**Klebsiella pneumoniae gmk – Guanylate kinase**

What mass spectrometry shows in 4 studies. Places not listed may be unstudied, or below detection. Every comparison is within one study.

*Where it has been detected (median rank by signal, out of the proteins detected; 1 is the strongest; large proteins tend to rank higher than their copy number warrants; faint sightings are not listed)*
* cultured cells — #870 of 1900 (4 studies, 250 to 1100)

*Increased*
* resistant vs sensitive strain, both grown with 5.8 µmol/L PaDBS1R1, in PaDBS1R1-resistant Klebsiella pneumoniae grown in LB medium vs PaDBS1R1-sensitive Klebsiella pneumoniae grown in LB medium: 1.8x (n=3)

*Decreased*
* PaDBS1R1 (5.8 µmol/L) vs untreated, in sensitive strain, in PaDBS1R1-sensitive Klebsiella pneumoniae grown in LB medium: 1.6x (n=3)